Flavobacterium johnsoniae hemH, Ferrochelatase

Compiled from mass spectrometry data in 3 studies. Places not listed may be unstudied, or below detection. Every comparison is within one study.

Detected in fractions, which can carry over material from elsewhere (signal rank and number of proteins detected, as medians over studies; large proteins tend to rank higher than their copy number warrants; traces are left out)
cultured cells, membranes — #150 of 1600 (1 study)
cultured cells, soluble fraction — #270 of 2400 (1 study)
cultured cells, outer membrane — #450 of 1800 (1 study)

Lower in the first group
BamA depletion (aTC removed 6 h) vs BamA induced (with aTC) — membranes of Flavobacterium johnsoniae UW101 bamA depletion strain grown in CYE medium — 1.9x (n=3)